5-Methyltetrahydrofolate

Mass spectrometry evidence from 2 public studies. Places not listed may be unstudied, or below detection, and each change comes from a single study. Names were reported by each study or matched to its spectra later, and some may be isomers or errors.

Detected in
• fibroblasts (Homo sapiens) | 1 study
• MEL cells (Mus musculus) | 1 study

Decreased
• human K562 cells | 2 days in 100 nM folic acid vs 2,000 nM folic acid | 4.1× (n=4)
• human K562 cells | 4 days in 100 nM folic acid vs 2,000 nM folic acid | 4.5× (n=4)
• human K562 cells | 6 days in 100 nM folic acid vs 2,000 nM folic acid | 4.8× (n=4)
• human K562 cells | 8 days in 100 nM folic acid vs 2,000 nM folic acid | 6.1× (n=3)
• mouse erythroleukemia (MEL) cells | 100 nM folic acid for 1 day vs 2000 nM folic acid | 4.5× (n=4)
• mouse erythroleukemia (MEL) cells | 100 nM folic acid for 2 days vs 2000 nM folic acid | 17× (n=4)
• mouse erythroleukemia (MEL) cells | 100 nM folic acid for 4 days vs 2000 nM folic acid | 35× (n=4)
• mouse erythroleukemia (MEL) cells | 100 nM folic acid for 6 days vs 2000 nM folic acid | 49× (n=3)
• mouse erythroleukemia (MEL) cells | 100 nM folic acid for 8 days vs 2000 nM folic acid | 60× (n=3)